## Acyl-CoA levels in proliferating SUCLA2-deficient versus control human fibroblasts

Succinyl-CoA ligase converts succinyl-CoA to succinate inside mitochondria, and recessive mutations in its SUCLA2 subunit cause a mitochondrial encephalomyopathy. Fibroblasts from patients carrying such mutations were grown under standard proliferative conditions alongside fibroblasts from age-matched patients with other mitochondrial diseases. A targeted LC-MS panel then measured coenzyme A thioesters and 5-methyltetrahydrofolate.

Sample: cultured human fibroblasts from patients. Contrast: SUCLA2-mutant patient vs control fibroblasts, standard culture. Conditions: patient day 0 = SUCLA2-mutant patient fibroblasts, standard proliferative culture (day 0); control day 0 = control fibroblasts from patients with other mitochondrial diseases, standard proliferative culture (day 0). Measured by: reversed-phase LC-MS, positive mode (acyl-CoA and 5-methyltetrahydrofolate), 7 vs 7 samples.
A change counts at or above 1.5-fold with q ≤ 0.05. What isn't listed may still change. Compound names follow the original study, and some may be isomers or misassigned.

Of 7 compounds tested, 1 was higher and none lower in “patient day 0” than in “control day 0”.

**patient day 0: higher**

| Molecule | Fold change | Replicates agreeing |
| --- | --- | --- |
| Succinyl-CoA | 3.2× | 7/7 |

Succinyl-CoA, the substrate of the defective enzyme, is higher in the SUCLA2-deficient cells. This is consistent with a block at this step of the TCA cycle, and excess succinyl-CoA can succinylate lysines on proteins without an enzyme. Controls are fibroblasts from patients with other mitochondrial disorders, not from healthy donors.